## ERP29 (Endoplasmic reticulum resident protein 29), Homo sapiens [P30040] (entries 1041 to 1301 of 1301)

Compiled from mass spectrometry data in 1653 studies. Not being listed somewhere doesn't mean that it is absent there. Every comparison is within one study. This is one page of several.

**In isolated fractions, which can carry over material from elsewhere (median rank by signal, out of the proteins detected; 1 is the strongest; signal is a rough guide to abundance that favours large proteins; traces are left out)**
- fibroblasts, culture medium — #420 of 1700 (1 study)
- RPMI 8226 cells, cell surface — #550 of 2900 (2 studies, 350 to 750)
- kidney organoids, cellular fraction — #660 of 4100 (1 study)
- BJ fibroblasts, protein aggregates — #400 of 1500 (1 study)
- HCT116 cells, nucleus — #670 of 4100 (2 studies, 450 to 890)
- HCT116 cells, culture medium — #520 of 2400 (2 studies, 450 to 580)
- retina, RIPA buffer extract — #730 of 4600 (1 study)
- lung, extracellular vesicles — #460 of 1800 (1 study)
- KG-1a cells, SMA-resistant membranes — #560 of 2700 (1 study)
- mesenchymal stromal cells, extracellular vesicles — #510 of 2200 (1 study)
- engineered vascular tissue, ECM-enriched extract (guanidine) — #980 of 7800 (1 study)
- naive pluripotent stem cells, chromatin — #830 of 5600 (1 study)
- SU-DHL-5 cells, chromatin — #650 of 3400 (1 study)
- Ewing sarcoma xenograft tumors, plasma membrane (Homo sapiens with Mus musculus) — #480 of 1800 (1 study)
- trophectoderm stem cells, nanovesicles — #510 of 2100 (1 study)
- MM.1S cells, cell surface — #600 of 2900 (1 study)
- MDA-MB-231 cells, nucleus — #780 of 4600 (1 study)
- HT-29 cells, culture medium — #530 of 2200 (1 study)
- adipocytes, culture medium — #460 of 1600 (1 study)
- iPSC-derived astrocytes, extracellular vesicles — #700 of 3600 (1 study)
- substantia nigra, neuromelanin granules — #490 of 1800 (1 study)
- hippocampus, lysis buffer extract — #760 of 4300 (1 study)
- appendix, lysosome-enriched fraction — #540 of 2100 (1 study)
- 16HBE14o- cells, microvesicles (Homo sapiens with Mycobacteroides abscessus) — #810 of 4500 (1 study)
- K562 cells, lysosomal insoluble fraction — #720 of 3600 (1 study)
- Jurkat cells, extracellular vesicles — #820 of 4600 (1 study)
- stem cells from human exfoliated deciduous teeth, culture medium — #560 of 2100 (1 study)
- virions (Human betaherpesvirus 5 with Homo sapiens) — #590 of 2300 (2 studies, 410 to 760)
- LoVo cells, culture medium — #570 of 2100 (1 study)
- WI-26 fibroblasts, culture medium — #550 of 2000 (1 study)
- HEK293F cells, sucrose cushion pellet — #570 of 2000 (1 study)
- colorectal cancer organoids, culture medium — #770 of 3700 (1 study)
- HEK293T cells, extracellular vesicles — #830 of 4200 (1 study)
- dental pulp stem cells, culture medium — #620 of 2300 (1 study)
- apoptotic bodies, extracellular vesicles — #620 of 2200 (1 study)
- ARPE-19 cells, late endosomes — #640 of 2400 (1 study)
- PC-3 cells, extracellular vesicles — #790 of 3600 (1 study)
- BV-173 cells, cell surface — #670 of 2500 (1 study)
- SUP-B15 cells, cell surface — #650 of 2300 (1 study)
- bronchial epithelial cells, mucus — #860 of 4000 (1 study)
- NCI-H358 tumoroids, extracellular matrix extract — #680 of 2500 (1 study)
- brain white matter, myelin — #940 of 4600 (1 study)
- Caco-2 cells, membranes — #720 of 2600 (1 study)
- U2OS cells, nucleus — #790 of 3100 (1 study)
- pancreatic cancer cell lines, nucleus — #760 of 2800 (1 study)
- HEK293 cells, exported nanoparticle-condensate complexes — #730 of 2500 (1 study)
- cerebral cortex, synaptoneurosomes — #1100 of 5400 (1 study)
- white matter, extracellular vesicles — #880 of 3500 (1 study)
- MDA-MB-231 cells, cytosol — #970 of 4200 (1 study)
- nasal epithelial cells, mucus — #990 of 4000 (1 study)
- ASC52telo cells, extracellular vesicles — #960 of 3700 (1 study)
- rhabdomyosarcoma cells, membranes — #1100 of 4500 (1 study)
- kidney organoids, extracellular matrix — #940 of 3500 (1 study)
- angular gyrus, Sarkosyl-soluble fraction — #1000 of 4000 (1 study)
- Huh7 cells, cytoplasm — #1300 of 5700 (1 study)
- angular gyrus, sarkosyl-insoluble fraction — #1500 of 7500 (1 study)
- cerebral cortex, microvessels — #1400 of 6100 (1 study)
- IMR-90 cells, insoluble fraction — #1700 of 7300 (1 study)
- LAPC-4 cells, extracellular vesicles — #1500 of 5600 (1 study)
- iPSC-derived cardiac fibroblast matrix, decellularized extracellular matrix — #1700 of 5700 (1 study)

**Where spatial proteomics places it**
- endoplasmic reticulum — U2OS cells, Flp-In 293 cells, MRC-5 cells, fibroblasts, HFFF2 cells, liver, HEK293 cells, SGBS adipocytes, THP-1 cells, iNeurons, CFBE41o- cells, A549 cells

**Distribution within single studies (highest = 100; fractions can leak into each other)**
- hCMEC/D3 cells crude membranes 100, HBMEC/ciB cells crude membranes 69, hCMEC/D3 cells plasma membrane 62, HBMEC/ciB cells plasma membrane 45
- HCC70 cells 100, BT-549 cells 89, MCF7 cells 77, HCC1569 cells 74, down to SK-BR-3 cells 55
- HCC1419 cells 100, MCF7 cells 73, HCC1143 cells 71, CAL-51 cells 71, down to MDA-MB-157 cells 49
- SUM185PE cells 100, BT-549 cells 45, HCC1937 cells 43, MDA-MB-453 cells 40, down to HCC1599 cells 21
- hepatocytes 100, Kupffer cells 58, hepatic stellate cells 20, liver sinusoidal endothelial cells 12
- induced pluripotent stem cells 100, HT-29 cells 86, RKO cells 48
- ACHN cells 100, Caki-1 cells 70, ECRF24 cells 68, Caki-2 cells 57, down to A-498 cells 37
- ML-2 cells 100, HL-60 cells 93, NB4 cells 73, THP-1 cells 71, down to UT-7 cells 12
- SK-MEL-3 cells 100, G-361 cells 85, SH-4 cells 78, RPMI-7951 cells 54, down to SK-MEL-1 cells 35
- TT cells 100, COR-L24 cells 91, SU.86.86 cells 42, KYSE-270 cells 42
- AsPC-1 cells 100, PL45 cells 86, Hs 766T cells 53, MIA PaCa-2 cells 36
- Caco-2 cells membranes 100, PNT2 cells membranes 22, SK-BR-3 cells membranes 22
- fractions of trophectoderm stem cells: whole 100, nanovesicles 77, extracellular vesicles 43
- SK-N-AS cells 100, CAL-33 cells 55, Jurkat cells 41, HEK293T cells 36
- U2OS cells 100, RPE1 cells 74, HCT116 cells 57, HEK293T cells 36
- PLC/PRF/5 cells 100, HuH-6 cells 55, Hep3B cells 46, Huh7 cells 43, down to SNU-182 cells 13
- SK-MEL-2 cells 100, MCF7 cells 76, A431 cells 73, K562 cells 72, down to LPS141 cells 37
- Panc 10.05 cells 100, HPAC cells 90, AsPC-1 cells 70, MIA PaCa-2 cells 57, down to SW1990 cells 52
- PLC/PRF/5 cells 100, Huh-6 cells 55, Hep3B cells 46, Huh7 cells 43, down to SNU-182 cells 13
- NCI-H1437 cells culture medium 100, NCI-H23 cells culture medium 78, NCI-H1975 cells culture medium 40
- GIN8 cells 100, GIN28 cells 57, astrocytes 50, GIN31 cells 42
- GIN8 cells membranes 100, GIN28 cells membranes 59, GIN31 cells membranes 51, astrocytes membranes 45
- pancreatic stellate cells 100, PANC-1 and stellate cell co-culture 46, PANC-1 cells 37
- CaOV3 cells 100, A2780 cells 94, IGROV1 cells 88, SK-OV-3 cells 61, down to ES-2 cells 31
- NOMO-1 cells 100, MOLM-16 cells 72, K562 cells 36
- fractions of HEK293T cells: REEP5-positive ER membrane vesicles 100, microsomes 13, whole 5
- fractions of HEK293T cells: SEC61b-positive ER membrane vesicles 100, microsomes 20, whole 9
- fractions of MDA-MB-231 cells: motile vesicles 100, large extracellular vesicles 85, blebbisomes 54, small extracellular vesicles 2

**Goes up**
- 6 Gy irradiation (48 h) vs untreated, in PBRM1 knockout cells, in human 1BR3-hTERT immortalized fibroblasts: 1.3× (n=2)
- 22Rv1 prostate cancer cells vs benign RWPE-1 cells, both in MEM, in human 22Rv1 prostate cancer cells vs human RWPE-1 benign prostate epithelial cells: 2.2× (n=3)
- vemurafenib (24 h) vs untreated, in human A375 melanoma cells: 1.7× (n=3)
- CR-1-31-B (10 nM, 36 h) vs DMSO, in human A375 melanoma cells: 1.5× (n=4)
- RTCB knockout vs non-targeting control, both pre-treated with interferon alpha, in human A549 lung adenocarcinoma cells pre-treated with interferon alpha: 1.6× (n=4)
- doxycycline-induced EWSR1-FLI1 knockdown vs untreated, in human A673 Ewing sarcoma cells with doxycycline-inducible EWSR1-FLI1 shRNA: 1.6× (n=3)
- adrenocortical tumour vs normal adrenal tissue, in adrenal gland tissue from children: 1.7× (n=32)
- SARS-CoV-2 infection vs mock, in primary human brain astrocytes cultured from healthy cortical tissue: 1.4× (n=3)
- HIV-1 and SARS-CoV-2 co-infection vs mock, in primary human brain astrocytes cultured from healthy cortical tissue: 1.6× (n=3)
- 24 h after induction vs uninduced, both DMSO vehicle, in chromatin fraction of human BLaER1 cells: 1.8× (n=3)
- ARDS vs healthy control, in sorted CD14++CD16- classical blood monocytes of adults: 2.1× (n=4)
- activated platelet-rich plasma vs platelet-poor plasma, in blood plasma fractions of elderly patients after depletion of abundant proteins: 1.8× (n=32)
- bone marrow (immature) reticulocytes vs circulating reticulocytes, in human bone marrow reticulocytes vs human circulating reticulocytes isolated from peripheral blood: 2.2× (n=4)
- triple-negative breast tumor vs matched adjacent non-tumor tissue, in surgically resected breast tissue from patients with triple-negative breast cancer: 1.8× (n=9)
- TWS119 (7 µmol/L) vs DMSO, in chronically stimulated human primary CD8+ T cells expanded in culture: 1.5× (n=3)
- Torin plus ATR inhibitor vs Torin alone, in cultured human cells (FamC set): 1.6× (n=4)
- Torin plus ATR inhibitor vs Torin alone, in cultured human cells (FamB set): 1.4× (n=4)
- STM METTL3 inhibitor vs DMSO, in cultured human cells: 1.4× (n=4)
- conversion into adipocyte-like cells vs non-converted fibroblasts, in normal human dermal fibroblasts cultured in vitro: 1.8× (n=6)
- 30 days of differentiation vs undifferentiated stem cells, in human neocortex-derived neuroepithelial stem cell cultures: 1.7× (n=3)
- CSC-enriched spheroids in serum-free 3D culture vs adherent parental cells in serum-containing medium, in human HCT116 colorectal cancer cells: 2.2× (n=3)
- COX6B1 knockout vs wild type, in human HEK293 cells: 1.6× (n=3)
- 14 days on 3D PDMS scaffolds vs day 0, in CD34-positive hematopoietic stem cells from mobilized peripheral blood of healthy donors, expanded in vitro: 1.7× (n=4)
- day 12 of HC3X differentiation vs day 0 undifferentiated, in human induced pluripotent stem cells undergoing hepatogenic differentiation: 1.6× (n=4)
- day 20 of HC3X differentiation vs day 0 undifferentiated, in human induced pluripotent stem cells undergoing hepatogenic differentiation: 1.6× (n=4)
- vaccinia virus infection (18 h) vs mock, in human HFFF-TERT fibroblasts, cell-surface glycoprotein enrichment: 2.1× (n=2)
- venetoclax-azacitidine resistant subline vs parental, in human HL-60 acute myeloid leukemia cells: 1.7× (n=4)
- RSL3 vs vehicle (DMSO), in human HT-1080 fibrosarcoma cells: 1.3× (n=3)
- replicative senescent vs proliferative, both ATP-supplemented, in NP-40-insoluble fraction of human IMR90 lung fibroblasts: 1.6× (n=4)
- ATG12 knockout vs wild type, in human H9 embryonic stem cell-derived induced neurons at day 20 of differentiation: 1.6× (n=4)
- penta ER-phagy receptor knockout vs wild type, in human H9 embryonic stem cell-derived induced neurons at day 20 of differentiation: 1.3× (n=4)
- aneurysm tissue without thrombus vs control aorta, in infrarenal abdominal aorta tissue from human adults: 1.8× (n=5)
- JC polyomavirus infection (day 14) vs mock infection, in small extracellular vesicles from the supernatant of human iPSC-derived astrocytes: 1.6× (n=4)
- JC polyomavirus infection (day 21) vs mock infection, in small extracellular vesicles from the supernatant of human iPSC-derived astrocytes: 1.9× (n=4)
- JC polyomavirus infection (day 28) vs mock infection, in small extracellular vesicles from the supernatant of human iPSC-derived astrocytes: 1.8× (n=4)
- day 4 of differentiation vs day 0 iPSCs, in human Ff-I01 iPSCs differentiated into hepatocyte-like cells in 2D culture: 1.7× (n=2)
- day 7 of differentiation vs day 0 iPSCs, in human Ff-I01 iPSCs differentiated into hepatocyte-like cells in 2D culture: 2.3× (n=3)
- day 9 of differentiation vs day 0 iPSCs, in human Ff-I01 iPSCs differentiated into hepatocyte-like cells in 2D culture: 2.1× (n=3)
- day 11 of differentiation vs day 0 iPSCs, in human Ff-I01 iPSCs differentiated into hepatocyte-like cells in 2D culture: 2× (n=3); this study has 3 more such comparisons
- differentiation day 4 (96 h) vs proliferating myoblasts (day -1), in immortalized human KM155C25 skeletal muscle satellite cells: 1.4× (n=3)
- hepatocellular carcinoma vs intrahepatic cholangiocarcinoma on normal liver, in fresh-frozen tumour tissue from patients with liver or bile duct cancers: 1.8× (n=6)
- compound T (48 h) vs DMSO, in human LNCaP cells: 1.6× (n=3)
- palbociclib (7 days) vs DMSO, in serum-containing medium, in human MDA-MB-231 breast cancer cells: 1.3× (n=2)
- palbociclib (7 days) vs DMSO, serum-free medium for the last 24 h, in human MDA-MB-231 breast cancer cells: 1.4× (n=3)
- palbociclib (7 days) vs DMSO, in serum-free culture medium of human MDA-MB-231 breast cancer cells: 2.1× (n=3)
- E14 (1 µM, 18 h) vs DMSO, in human MM.1S multiple myeloma cells: 1.7× (n=4)
- interferon gamma (M1 polarisation) vs M-CSF-only control, in surface proteins of human monocyte-derived macrophages differentiated in culture from CD14+ blood monocytes: 1.6× (n=2)
- RMC-7977 (168 h) vs DMSO, in human PANC-1 pancreatic cancer cells: 1.9× (n=3)
- day 8 vs day 0 of neuronal induction, 2D culture, in human ReNcell neural stem cells differentiated into neurons: 1.4× (n=2)
- day 18 vs day 0 of neuronal induction, 2D culture, in human ReNcell neural stem cells differentiated into neurons: 1.4× (n=2)
- day 8 vs day 0 of neuronal induction, 3D culture, in human ReNcell neural stem cells differentiated into neurons: 1.5× (n=2)
- day 18 vs day 0 of neuronal induction, 3D culture, in human ReNcell neural stem cells differentiated into neurons: 1.7× (n=2)
- palbociclib alone (enlarged) vs palbociclib plus Torin1 for 6 days, in human RPE1 cells arrested in G1 with palbociclib: 1.4× (n=3)
- 10 µM TBBPS vs DMSO (4 days), in in vitro differentiated human SGBS adipocytes: 1.8× (n=4)
- rosiglitazone vs DMSO (8 days), in in vitro differentiated human SGBS adipocytes: 1.5× (n=3)
- 10 µM TBBPS vs DMSO (8 days), in in vitro differentiated human SGBS adipocytes: 2.5× (n=4)
- 10 µM TCBPS vs DMSO (8 days), in in vitro differentiated human SGBS adipocytes: 2.3× (n=4)
- retinoic acid then retinoic acid plus TPA in 10% FBS for 6 days vs undifferentiated, in human SH-SY5Y neuroblastoma cells: 1.6× (n=3)
- retinoic acid then retinoic acid plus TPA in 3% FBS for 6 days vs undifferentiated, in human SH-SY5Y neuroblastoma cells: 1.6× (n=3)
- 8 weeks of endurance training (resting biopsy) vs baseline resting, in vastus lateralis muscle biopsies of sedentary adults with overweight or obesity: 1.5× (n=25)
- FB23-2 (8 µM, 24 h) vs DMSO, in patient-derived SU-DIPGXIII diffuse midline glioma cells: 2.3× (n=3)
- postoperative leakage vs no leakage, day 3 after surgery, in postoperative abdominal drain fluid from patients after pancreatic surgery: 1.8× (n=14)
- MVA infection (12 h) vs mock-infected (12 h), in PMA-differentiated human THP-1 macrophages: 1.6× (n=2)
- MVA infection with cytosine arabinoside (12 h) vs mock-infected (12 h), in PMA-differentiated human THP-1 macrophages: 1.5× (n=2)
- U266 EVs vs MM.1s EVs, in extracellular vesicles from human U266 multiple myeloma cells vs extracellular vesicles from human MM.1s multiple myeloma cells: 2.2× (n=3)
- reconditioning with whole blood vs decellularized, in tissue-engineered human veins: 1.8× (n=15)
- etoposide-resistant WERI-ETOR vs parental WERI-RB1, in human WERI-RB1 retinoblastoma cells: 1.5× (n=5)
- RAD23B siRNA vs non-targeting control siRNA, in etoposide-induced senescent cells, in human WI-38 fibroblasts made senescent by etoposide treatment: 1.4× (n=4)

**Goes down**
- TGS1 knockdown vs control shRNA, in human acute myeloid leukaemia cells: 2× (n=3)
- EBV infection (2 days) vs uninfected, in primary B cells isolated from human peripheral blood and cultured: 1.6× (n=3)
- EBV infection (4 days) vs uninfected, in primary B cells isolated from human peripheral blood and cultured: 1.9× (n=3)
- EBV infection (7 days) vs uninfected, in primary B cells isolated from human peripheral blood and cultured: 1.5× (n=3)
- EBV infection (14 days) vs uninfected, in primary B cells isolated from human peripheral blood and cultured: 1.4× (n=3)
- day 25 vs day 0 of differentiation, in human cerebral organoids derived from stem cells: 1.8× (n=4)
- day 43 vs day 0 of differentiation, in human cerebral organoids derived from stem cells: 2× (n=4)
- day 70 vs day 0 of differentiation, in human cerebral organoids derived from stem cells: 2× (n=4)
- day 120 vs day 0 of differentiation, in human cerebral organoids derived from stem cells: 1.9× (n=4)
- cortical organoids (IDMA medium) vs undifferentiated iPSCs, in 10-week cortical organoids differentiated from human induced pluripotent stem cells vs human induced pluripotent stem cells (UCLiOO017-A-1 line): 1.8× (n=3)
- cortical organoids (BrainPhys medium) vs undifferentiated iPSCs, in 10-week cortical organoids differentiated from human induced pluripotent stem cells vs human induced pluripotent stem cells (UCLiOO017-A-1 line): 1.6× (n=3)
- Torin vs DMSO, in cultured human cells (FamC set): 1.3× (n=4)
- neoplastic parenchyma vs histologically healthy acinar parenchyma, in microdissected parenchymal regions of pancreas from pancreatic ductal adenocarcinoma patients: 2× (n=9)
- UVA irradiation (24 h) vs unirradiated, in human HaCaT keratinocyte cell line: 2.1× (n=5)
- HNF4A DNA-binding domain deletion vs wild type, at day 9, in hepatic progenitor cells (day 9 of differentiation) derived from human embryonic stem cells: 1.6× (n=4)
- 5 uM alpha-amanitin (24 h) vs DMSO control, in secretome (conditioned medium) of human Huh-7 cells: 1.4× (n=2)
- Ngn2-induced neurons (18 days) vs hiPSCs, in human hiPSC-derived Ngn2-induced neurons vs human hiPSCs: 2.5× (n=2)
- day 6 vs day 0 of neuronal differentiation, in H9 human embryonic stem cells differentiating into induced neurons by NGN2 induction: 1.3× (n=2)
- day 8 vs day 0 of neuronal differentiation, in H9 human embryonic stem cells differentiating into induced neurons by NGN2 induction: 1.4× (n=2)
- day 10 vs day 0 of neuronal differentiation, in H9 human embryonic stem cells differentiating into induced neurons by NGN2 induction: 1.5× (n=2)
- day 12 vs day 0 of neuronal differentiation, in H9 human embryonic stem cells differentiating into induced neurons by NGN2 induction: 1.6× (n=2)
- day 15 vs day 9 of differentiation, in human iPSC-derived NGN2-induced glial-free excitatory neurons (igNeurons) differentiated from iPSCs: 1.5× (n=3)
- day 60 vs day 5 of maturation, cTnC D65A mutant, in human iPSC-derived cardiomyocytes: 1.8× (n=3)
- passage 0 vs day 17 of differentiation, in human induced pluripotent stem cells differentiated into keratinocytes in culture: 1.7× (n=5)
- chronic BRAF-inhibitor resistant vs parental, both DMSO-treated, in human K029A melanoma cells: 3× (n=3)
- hepatocellular carcinoma tumor vs adjacent non-tumor tissue, in liver tissue from patients with hepatocellular carcinoma: 2.3× (n=124)
- severe alcohol-related hepatitis vs healthy liver, in RIPA-soluble protein fraction of human liver tissue: 1.8× (n=11)
- alcohol-related cirrhosis vs healthy liver, in RIPA-soluble protein fraction of human liver tissue: 1.5× (n=11)
- severe alcohol-related hepatitis vs healthy liver, in RIPA-insoluble protein fraction of human liver tissue: 1.8× (n=11)
- CL1-5 cell line vs CL1-0 cell line, in membrane proteins from human lung adenocarcinoma cell lines: 10× (n=3)
- co-culture with neural progenitor cells vs spheroids alone, in human MCF-7 breast cancer cells FACS-sorted from 3D spheroids: 1.5× (n=4)
- CPYPP (10 µM, 24 h) vs untreated, in human MDA-MB-435 cells: 1.7× (n=2)
- formalin-fixed paraffin-embedded vs fresh frozen preservation, in WHO grade I meningioma tumour tissue from patients: 2.4× (n=8)
- day 21 neural stem cells vs day 0 iPSCs, in 3D neural stem cell spheroids derived from human SBAD2 iPSCs by neural induction vs human SBAD2 induced pluripotent stem cells: 1.6× (n=5)
- acinar cell carcinoma vs normal, in formalin-fixed paraffin-embedded pancreas tissue from people: 1.8× (n=9)
- pancreatoblastoma vs normal, in formalin-fixed paraffin-embedded pancreas tissue from people: 2× (n=9)
- pancreatic ductal adenocarcinoma vs normal, in formalin-fixed paraffin-embedded pancreas tissue from people: 3.4× (n=9)
- STAU1 knockdown vs control, in human RD embryonal rhabdomyosarcoma cells: 1.6× (n=3)
- chronic vs acute stimulation at day 6, in in vitro stimulated primary human T cells: 1.6× (n=3)
- chronic vs acute stimulation at day 8, in in vitro stimulated primary human T cells: 1.6× (n=3)
- PMA (24 h) vs untreated, in human wild-type THP-1 cells: 1.7× (n=4)
- 32 °C vs 37 °C in non-silencing control cells, in human U-2 OS osteosarcoma cells: 1.5× (n=4)
- TA shRNA knockdown vs wild type (10 days), in human WaGa Merkel cell carcinoma cells: 1.6× (n=3)

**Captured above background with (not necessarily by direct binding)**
- calnexin-HA pull-down vs untagged-cell pull-down, mock-infected, in anti-HA pull-downs of ER-enriched post-mitochondrial fractions from human A549 cells: 13× (n=6)
- 6psHA pull-down vs biotin alone, in pull-downs with NeutrAvidin beads from lysates of human bone marrow stromal cells: 18× (n=5)
- anti-Protrudin immunoprecipitation vs no-antibody control, in immunoprecipitates from DSP-crosslinked human HCT116 cells: 3.3× (n=3)
- ATP5MG-tFT pull-down vs pull-down from cells without fusion protein, in GFP-Trap pull-downs from human HEK293 Flp-In T-REx cells: 2.8× (n=4)
- 10 µM P4:30 probe vs DMSO without probe, in streptavidin pull-downs of probe-labeled proteins from HEK293 cell lysate: 7.8× (n=4, technical repeats)
- ALFA-calnexin pull-down vs empty vector pull-down, in anti-ALFA pull-downs from human HEK293T CNX knockout cells: quantified only in ALFA-CNX (n=3)
- alk-16 labelling vs DMSO, both hydroxylamine eluted, in click chemistry streptavidin pull-downs (hydroxylamine eluted) from human HEK293T cells: quantified only in alk-16 (n=3)
- GPER1-APEX2 proximity labelling vs APEX2-NES control, in streptavidin pull-downs of biotinylated proteins from human HEK293T cells transiently expressing APEX2 fusion proteins: 160× (n=3)
- GPER1-APEX2 with estradiol vs APEX2-NES control, in streptavidin pull-downs of biotinylated proteins from human HEK293T cells transiently expressing APEX2 fusion proteins: 130× (n=3)
- TTC30B wild type pull-down vs control-transfected cells, in Strep-Tactin pull-downs from human HEK293T cells: 2.1× (n=6)
- EMC1-myc (Bpa variants) pull-down vs empty vector control, in anti-myc pull-downs from human HEK293T cells: 2.9× (n=4)
- ER-tag anti-HA IP vs control-tag IP, in human HEK293T cells expressing EMC3-mScarlet epitope-tag constructs: 31× (n=3)
- TLR7 probe vs IgG control, in streptavidin pull-downs of cell-surface proximity-labelled human MEL562 melanoma cells: 7.5× (n=3)
- surface biotinylation pull-down vs non-biotinylated control, in KMT2A-rearranged B-cell precursor acute lymphoblastic leukemia patient-derived xenograft cells isolated from spleens of NSG mice: quantified only in Biotinylated (n=11)
- basolateral biotinylated pull-down vs non-biotinylated background, in NeutrAvidin pull-downs from polarized human T84 cell monolayers on transwell inserts: 4.1× (n=4)
- endocytosed biotinylated capture vs control capture, normoxia, in streptavidin pull-downs from human U87MG glioma cells: 4.5× (n=3)
- endocytosed biotinylated capture vs control capture, hypoxia, in streptavidin pull-downs from human U87MG glioma cells: quantified only in Endocytosed hypoxia (n=3)

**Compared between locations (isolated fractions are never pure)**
- heparin cation exchange peak vs protein extract, in guanidine-HCl extracts of thoracic aortic aneurysm tissue from patients: 3.3× higher (n=4)
- density fraction 4 (endo-lysosomal-enriched EVs) vs fraction 1 (plasma membrane-enriched EVs), in extracellular vesicles isolated by density gradient from postmortem brain tissue of individuals with Alzheimer's disease: 2.2× higher (n=8)
- density fraction 7 (mitochondria-enriched EVs) vs fraction 4 (endo-lysosomal-enriched EVs), in extracellular vesicles isolated by density gradient from postmortem brain tissue of individuals with Alzheimer's disease: 2.2× higher (n=8)
- density fraction 8 vs fraction 1, in extracellular vesicles isolated by density gradient from postmortem brain tissue of individuals with Alzheimer's disease: 3.7× higher (n=5)
- membrane/organelle fraction vs cytosol, resting cells, in Homo sapiens CD4+ T cells: 3.6× higher (n=3)
- CD8+ T cells vs B cells, in Homo sapiens: 3.1× lower (n=4)
- isolated cerebral vessels vs bulk cortical tissue, in cortical brain tissue of healthy adult humans: 2.9× higher (n=4)
- nucleus vs cytoplasm in mock-infected cells, in Homo sapiens cultured cells: 3.2× lower (n=4)
- cultured fibroblasts vs cultured keratinocytes, in Homo sapiens: 2.3× higher (n=5)
- supermeres vs extracellular vesicle pellet, 2D culture, in conditioned medium of human DiFi colorectal cancer cells: quantified only in Supermere 2D (n=3)
- supermeres vs extracellular vesicle pellet, 3D culture, in conditioned medium of human DiFi colorectal cancer cells: 3.1× higher (n=3)
- fibroblasts vs embryonic stem cells, in Homo sapiens: 1.8× lower (n=3)
- fibroblastic focus vs adjacent alveoli, in Homo sapiens: 2.7× lower (n=6)
- fibroblastic foci vs IPF alveoli, in laser-capture microdissected formalin-fixed lung tissue from humans: 1.9× lower (n=12)
- foreskin fibroblasts vs HS980 embryonic stem cells, in Homo sapiens: 1.4× lower (n=3)
- nuclear vs cytoplasmic fraction, mock-infected, in Homo sapiens foreskin fibroblasts: 19× lower (n=3)
- plasma membrane vs crude membrane in HBMEC/ciB cells, in Homo sapiens HBMEC/ciB cells: 1.5× lower (n=3)
- plasma membrane vs crude membrane in hCMEC/D3 cells, in Homo sapiens hCMEC/D3 cells: 1.7× lower (n=3)
- nuclear fraction vs cytoplasmic fraction, in Homo sapiens HEK293F cells: 7.8× lower (n=4)
- microsomes vs cell lysate, in human HEK293T cells expressing cleavable epitope-tagged REEP5: 2.6× higher (n=3)
- microsomes vs cell lysate, in human HEK293T cells expressing cleavable epitope-tagged SEC61b: 2.1× higher (n=3)
- hepatic stellate cells vs hepatocytes, in Homo sapiens: 4× lower (n=3)
- Huh-7 Lunet hepatoma cells vs HEK293 cells, in Homo sapiens: 3× higher (n=4)
- hiPS cells vs HEK293 cells, both carrying inducible KRAB-dCas9, in Homo sapiens: 3.6× higher (n=3)
- 100,000 g pellet vs 10,000 g pellet, in extracellular vesicles from conditioned medium of human Jurkat cells: 3.4× lower (n=3)
- KURAMOCHI vs CAOV3 cells, in Homo sapiens: 1.9× lower (n=6)
- CD44-negative GLAST-negative oligodendrocyte-like cells vs CD44-positive GLAST-positive astrocyte-like cells, in sorted cells of the IDH1-mutant astrocytoma-derived line LGG275 after growth factor withdrawal: 1.6× lower (n=3)
- liver sinusoidal endothelial cells vs hepatocytes, in Homo sapiens: 8× lower (n=3)
- MCF-7 vs HEK293 cells, in Homo sapiens: 2.1× higher (n=3)
- MoVes vs small EVs, in extracellular vesicles from human MDA-MB-231 breast cancer cells: 43× higher (n=3)
- monocytes vs CD8+ T cells, in Homo sapiens: 5.4× higher (n=4)
- nucleus vs whole cell input, in human neural stem cells: 1.9× lower (n=4)
- nucleus vs cytosol, in human neural stem cells: 2.2× lower (n=4)
- stroma vs tumor epithelium, in Homo sapiens: 1.6× lower (n=15)
- PC3 vs 22RV1 cells, both vehicle controls in full medium, in Homo sapiens: 2.8× lower (n=2)
- RKO cells vs iPSCs, in Homo sapiens: 2.1× lower (n=3)
- large extracellular vesicles vs cell lysate, in human SW480 colorectal cancer cells: 2× lower (n=3)
- small membrane-bound remnants vs cell lysate, in human SW480 colorectal cancer cells: 1.8× lower (n=3)
- large extracellular vesicles vs cell lysate, in human SW620 colorectal cancer cells: 2.7× lower (n=3)
- extracellular vesicles vs whole cell lysate, in Homo sapiens trophectoderm stem cells: 2.1× lower (n=6)

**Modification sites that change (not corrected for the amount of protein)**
- Y66 phosphorylation (P30040): 2 µM rosiglitazone vs solvent control, in differentiated human SGBS adipocytes at day 12: 3.3× higher (n=4)
- Y66 phosphorylation (P30040): 4 days vs 0 min of differentiation, in human pluripotent stem cells differentiating into cerebral organoids: 1.6× lower (n=4)
- Y66 phosphorylation (P30040): 8 days vs 0 min of differentiation, in human pluripotent stem cells differentiating into cerebral organoids: 1.9× lower (n=4)
- Y66 phosphotyrosine (P30040): ETC-159 (56 h) vs vehicle, in orthotopic xenograft tumours of human HPAF-II pancreatic cancer cells in NSG mice: 1.6× lower (n=5)